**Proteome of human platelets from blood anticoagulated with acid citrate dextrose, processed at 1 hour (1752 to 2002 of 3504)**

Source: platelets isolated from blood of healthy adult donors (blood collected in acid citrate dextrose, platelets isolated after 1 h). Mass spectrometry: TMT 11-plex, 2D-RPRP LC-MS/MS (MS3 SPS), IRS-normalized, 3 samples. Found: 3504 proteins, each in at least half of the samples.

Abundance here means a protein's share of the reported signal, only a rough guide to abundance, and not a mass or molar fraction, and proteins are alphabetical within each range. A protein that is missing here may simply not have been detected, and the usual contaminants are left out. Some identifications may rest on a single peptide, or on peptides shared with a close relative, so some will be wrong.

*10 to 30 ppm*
  AAMDC – Mth938 domain-containing protein
  AARS2 – Alanine--tRNA ligase, mitochondrial
  ABCB6 – ATP-binding cassette sub-family B member 6
  ABHD10 – Palmitoyl-protein thioesterase ABHD10, mitochondrial
  ABHD4 – (Lyso)-N-acylphosphatidylethanolamine lipase
  ABRAXAS2 – BRISC complex subunit Abraxas 2
  ACAA1 – 3-ketoacyl-CoA thiolase, peroxisomal
  ACSS2 – Acetyl-coenzyme A synthetase, cytoplasmic
  ADAM17 – Disintegrin and metalloproteinase domain-containing protein 17
  ADAM9 – Disintegrin and metalloproteinase domain-containing protein 9
  ADPGK – ADP-dependent glucokinase
  ADPRH – ADP-ribosylhydrolase ARH1
  ADRA2A – Alpha-2A adrenergic receptor
  ADSL – Adenylosuccinate lyase
  AGA – N(4)-(beta-N-acetylglucosaminyl)-L-asparaginase
  AGO1 – Protein argonaute-1
  AHSA1 – Activator of 90 kDa heat shock protein ATPase homolog 1
  ANKMY2 – Ankyrin repeat and MYND domain-containing protein 2
  ANKRD28 – Serine/threonine-protein phosphatase 6 regulatory ankyrin repeat subunit A
  ANO10 – Anoctamin-10
  AP2A2 – AP-2 complex subunit alpha-2
  AP3S1 – AP-3 complex subunit sigma-1
  APAF1 – Apoptotic protease-activating factor 1
  ARF5 – ADP-ribosylation factor 5
  ARFGAP3 – ADP-ribosylation factor GTPase-activating protein 3
  ARHGAP35 – Rho GTPase-activating protein 35
  ARL3 – ADP-ribosylation factor-like protein 3
  ATG9A – Autophagy-related protein 9A
  ATOX1 – Copper transport protein ATOX1
  ATP5MJ – ATP synthase F(0) complex subunit j, mitochondrial
  ATP6V0D1 – V-type proton ATPase subunit d 1
  AZGP1 – Zinc-alpha-2-glycoprotein
  BABAM1 – BRISC and BRCA1-A complex member 1
  BCL2L13 – Bcl-2-like protein 13
  BET1 – BET1 homolog
  BOLA2 – BolA-like protein 2
  C11orf68 – UPF0696 protein C11orf68
  C8G – Complement component C8 gamma chain
  CAPN2 – Calpain-2 catalytic subunit
  CASP9 – Caspase-9
  CBL – E3 ubiquitin-protein ligase CBL
  CC2D1B – Coiled-coil and C2 domain-containing protein 1B
  CCDC93 – Coiled-coil domain-containing protein 93
  CCNY – Cyclin-Y
  CD59 – CD59 glycoprotein
  CD69 – Early activation antigen CD69
  CDK12 – Cyclin-dependent kinase 12
  CHMP3 – Charged multivesicular body protein 3
  CLCN4 – H(+)/Cl(-) exchange transporter 4
  CPB2 – Carboxypeptidase B2
  CUL4A – Cullin-4A
  CXCL3 – C-X-C motif chemokine 3
  CYC1 – Cytochrome c1, heme protein, mitochondrial
  DAP – Death-associated protein 1
  DCTN6 – Dynactin subunit 6
  DENR – Density-regulated protein
  DERL1 – Derlin-1
  DHRS7 – Dehydrogenase/reductase SDR family member 7
  DLAT – Dihydrolipoyllysine-residue acetyltransferase component of pyruvate dehydrogenase complex, mitochondrial
  DMAC2L – ATP synthase subunit s, mitochondrial
  DNAJC13 – DnaJ homolog subfamily C member 13
  DNAJC16 – DnaJ homolog subfamily C member 16
  DNAJC7 – DnaJ homolog subfamily C member 7
  DPP7 – Dipeptidyl peptidase 2
  DYRK1A – Dual specificity tyrosine-phosphorylation-regulated kinase 1A
  ECM1 – Extracellular matrix protein 1
  EIF2B3 – Translation initiation factor eIF2B subunit gamma
  EIF3CL – Eukaryotic translation initiation factor 3 subunit C-like protein
  EIF3K – Eukaryotic translation initiation factor 3 subunit K
  ENPP4 – Bis(5'-adenosyl)-triphosphatase ENPP4
  ERGIC1 – Endoplasmic reticulum-Golgi intermediate compartment protein 1
  EXOC7 – Exocyst complex component 7
  FAM120C – Constitutive coactivator of PPAR-gamma-like protein 2
  FAM91A1 – Protein FAM91A1
  FER – Tyrosine-protein kinase Fer
  FERMT2 – Fermitin family homolog 2
  FES – Tyrosine-protein kinase Fes/Fps
  FIBP – Acidic fibroblast growth factor intracellular-binding protein
  FIS1 – Mitochondrial fission 1 protein
  FKBP11 – Peptidyl-prolyl cis-trans isomerase FKBP11
  FMR1 – Fragile X messenger ribonucleoprotein 1
  FNTA – Protein farnesyltransferase/geranylgeranyltransferase type-1 subunit alpha
  FSCN1 – Fascin
  G3BP1 – Ras GTPase-activating protein-binding protein 1
  GALT – Galactose-1-phosphate uridylyltransferase
  GET4 – Golgi to ER traffic protein 4 homolog
  GFUS – GDP-L-fucose synthase
  GIGYF2 – GRB10-interacting GYF protein 2
  GLB1 – Beta-galactosidase
  GMPR2 – GMP reductase 2
  GMPS – GMP synthase [glutamine-hydrolyzing]
  GNB2 – Guanine nucleotide-binding protein G(I)/G(S)/G(T) subunit beta-2
  GPR108 – Protein GPR108
  GSAP – Gamma-secretase-activating protein
  GSTM2 – Glutathione S-transferase Mu 2
  HACD3 – Very-long-chain (3R)-3-hydroxyacyl-CoA dehydratase 3
  HACD4 – Very-long-chain (3R)-3-hydroxyacyl-CoA dehydratase 4
  HAGH – Hydroxyacylglutathione hydrolase, mitochondrial
  HBD – Hemoglobin subunit delta
  HDGF – Hepatoma-derived growth factor
  HEBP2 – Heme-binding protein 2
  HINT2 – Adenosine 5'-monophosphoramidase HINT2
  HLA-B – HLA class I histocompatibility antigen, B alpha chain
  HNRNPF – Heterogeneous nuclear ribonucleoprotein F
  HPCAL1 – Hippocalcin-like protein 1
  HPS1 – BLOC-3 complex member HPS1
  IAH1 – Isoamyl acetate-hydrolyzing esterase 1 homolog
  IGHV3-7 – Immunoglobulin heavy variable 3-7
  ISG15 – Ubiquitin-like protein ISG15
  JUP – Junction plakoglobin
  KRAS – GTPase KRas
  KYAT3 – Kynurenine--oxoglutarate transaminase 3
  LACTB – Serine beta-lactamase-like protein LACTB, mitochondrial
  LAMA4 – Laminin subunit alpha-4
  LANCL1 – Glutathione S-transferase LANCL1
  LEPROT – Leptin receptor gene-related protein
  LGALS8 – Galectin-8
  LGMN – Legumain
  LIMD1 – LIM domain-containing protein 1
  LONP1 – Lon protease homolog, mitochondrial
  MAIP1 – m-AAA protease-interacting protein 1, mitochondrial
  MAN2A2 – Alpha-mannosidase 2x
  MAN2C1 – Alpha-mannosidase 2C1
  MAP1B – Microtubule-associated protein 1B
  MAP2K2 – Dual specificity mitogen-activated protein kinase kinase 2
  MAP2K4 – Dual specificity mitogen-activated protein kinase kinase 4
  MAP4K2 – Mitogen-activated protein kinase kinase kinase kinase 2
  MARK2 – Serine/threonine-protein kinase MARK2
  MARS1 – Methionine--tRNA ligase, cytoplasmic
  MASTL – Serine/threonine-protein kinase greatwall
  MCTP2 – Multiple C2 and transmembrane domain-containing protein 2
  MDP1 – Magnesium-dependent phosphatase 1
  ME1 – NADP-dependent malic enzyme
  MFSD2B – Sphingosine-1-phosphate transporter MFSD2B
  MIA3 – Transport and Golgi organization protein 1 homolog
  MICOS13 – MICOS complex subunit MIC13
  MOB3A – MOB kinase activator 3A
  MOGS – Mannosyl-oligosaccharide glucosidase
  MTMR2 – Phosphatidylinositol-3,5-bisphosphate 3-phosphatase MTMR2
  MVD – Diphosphomevalonate decarboxylase
  MYCT1 – Myc target protein 1
  NAGK – N-acetyl-D-glucosamine kinase
  NAMPT – Nicotinamide phosphoribosyltransferase
  NANS – N-acetylneuraminate-9-phosphate synthase
  NAXD – ATP-dependent (S)-NAD(P)H-hydrate dehydratase
  NCEH1 – Neutral cholesterol ester hydrolase 1
  NDUFA12 – NADH dehydrogenase [ubiquinone] 1 alpha subcomplex subunit 12
  NDUFV1 – NADH dehydrogenase [ubiquinone] flavoprotein 1, mitochondrial
  NDUFV2 – NADH dehydrogenase [ubiquinone] flavoprotein 2, mitochondrial
  NFKB1 – Nuclear factor NF-kappa-B p105 subunit
  NMI – N-myc-interactor
  NMNAT3 – Nicotinamide/nicotinic acid mononucleotide adenylyltransferase 3
  NOMO3 – BOS complex subunit NOMO3
  NT5C – 5'(3')-deoxyribonucleotidase, cytosolic type
  NT5C2 – Cytosolic purine 5'-nucleotidase
  OCC1 – Overexpressed in colon carcinoma 1 protein
  OSTC – Oligosaccharyltransferase complex subunit OSTC
  OXR1 – Oxidation resistance protein 1
  P3H1 – Prolyl 3-hydroxylase 1
  PANX1 – Pannexin-1
  PCTP – Phosphatidylcholine transfer protein
  PDK3 – [Pyruvate dehydrogenase (acetyl-transferring)] kinase isozyme 3, mitochondrial
  PDP1 – [Pyruvate dehydrogenase [acetyl-transferring]]-phosphatase 1, mitochondrial
  PDPR – Pyruvate dehydrogenase phosphatase regulatory subunit, mitochondrial
  PGGT1B – Geranylgeranyl transferase type-1 subunit beta
  PGK2 – Phosphoglycerate kinase 2
  PHKB – Phosphorylase b kinase regulatory subunit beta
  PITPNC1 – Cytoplasmic phosphatidylinositol transfer protein 1
  PLPBP – Pyridoxal phosphate homeostasis protein
  PPA1 – Inorganic pyrophosphatase
  PPID – Peptidyl-prolyl cis-trans isomerase D
  PPP1CB – Serine/threonine-protein phosphatase PP1-beta catalytic subunit
  PPP1R2 – Protein phosphatase inhibitor 2
  PPP2R5A – Serine/threonine-protein phosphatase 2A 56 kDa regulatory subunit alpha isoform
  PPP2R5D – Serine/threonine-protein phosphatase 2A 56 kDa regulatory subunit delta isoform
  PPP6R1 – Serine/threonine-protein phosphatase 6 regulatory subunit 1
  PSMB9 – Proteasome subunit beta type-9
  RAB11A – Ras-related protein Rab-11A
  RAB12 – Ras-related protein Rab-12
  RAB30 – Ras-related protein Rab-30
  RAB33A – Ras-related protein Rab-33A
  RAB5C – Ras-related protein Rab-5C
  RAE1 – mRNA export factor RAE1
  RAPGEF6 – Rap guanine nucleotide exchange factor 6
  RARRES2 – Retinoic acid receptor responder protein 2
  RBM38 – RNA-binding protein 38
  RCN2 – Reticulocalbin-2
  REXO2 – Oligoribonuclease, mitochondrial
  RFTN1 – Raftlin
  RHBDF2 – Inactive rhomboid protein 2
  RIMOC1 – RAB7A-interacting MON1-CCZ1 complex subunit 1
  RPS6KA1 – Ribosomal protein S6 kinase alpha-1
  RTRAF – RNA transcription, translation and transport factor protein
  SAV1 – Protein salvador homolog 1
  SCO1 – Protein SCO1 homolog, mitochondrial
  SCPEP1 – Retinoid-inducible serine carboxypeptidase
  SHC1 – SHC-transforming protein 1
  SLC6A4 – Sodium-dependent serotonin transporter
  SLC6A6 – Sodium- and chloride-dependent taurine transporter
  SMYD3 – Histone-lysine N-methyltransferase SMYD3
  SNX1 – Sorting nexin-1
  SNX17 – Sorting nexin-17
  SNX9 – Sorting nexin-9
  STK3 – Serine/threonine-protein kinase 3
  STX12 – Syntaxin-12
  STX16 – Syntaxin-16
  SULT1A3 – Sulfotransferase 1A3
  SYNRG – Synergin gamma
  TAB1 – TGF-beta-activated kinase 1 and MAP3K7-binding protein 1
  TAPT1 – Transmembrane anterior posterior transformation protein 1 homolog
  TBC1D5 – TBC1 domain family member 5
  TBCE – Tubulin-specific chaperone E
  TBCEL – Tubulin-specific chaperone cofactor E-like protein
  TDRP – Testis development-related protein
  TECR – Very-long-chain enoyl-CoA reductase
  TESC – Calcineurin B homologous protein 3
  TFPI – Tissue factor pathway inhibitor
  TM6SF1 – Transmembrane 6 superfamily member 1
  TM9SF4 – Transmembrane 9 superfamily member 4
  TMCC2 – Transmembrane and coiled-coil domains protein 2
  TMED4 – Transmembrane emp24 domain-containing protein 4
  TMEM63B – Mechanosensitive cation channel TMEM63B
  TMEM87B – Transmembrane protein 87B
  TNFAIP8 – Tumor necrosis factor alpha-induced protein 8
  TOMM20 – Mitochondrial import receptor subunit TOM20 homolog
  TOR1AIP2 – Torsin-1A-interacting protein 2
  TRAPPC2 – Trafficking protein particle complex subunit 2
  TRAPPC3 – Trafficking protein particle complex subunit 3
  TRAPPC8 – Trafficking protein particle complex subunit 8
  TRIM5 – Tripartite motif-containing protein 5
  TRIO – Triple functional domain protein
  TRIOBP – TRIO and F-actin-binding protein
  TRPC6 – Short transient receptor potential channel 6
  TSC22D4 – TSC22 domain family protein 4
  TSPAN9 – Tetraspanin-9
  TTC9C – Tetratricopeptide repeat protein 9C
  TTLL12 – Tubulin--tyrosine ligase-like protein 12
  TUBGCP3 – Gamma-tubulin complex component 3
  UBE2Q1 – Ubiquitin-conjugating enzyme E2 Q1
  UBE3C – Ubiquitin-protein ligase E3C
  UBXN6 – UBX domain-containing protein 6
  UGDH – UDP-glucose 6-dehydrogenase
  USP8 – Ubiquitin carboxyl-terminal hydrolase 8
  UTP20 – Small subunit processome component 20 homolog
  VPS45 – Vacuolar protein sorting-associated protein 45
  VPS4A – Vacuolar protein sorting-associated protein 4A
  VPS50 – Syndetin
  WDR7 – WD repeat-containing protein 7
  YOD1 – Ubiquitin thioesterase OTU1
  ZFAND1 – AN1-type zinc finger protein 1
  ZFAND2B – AN1-type zinc finger protein 2B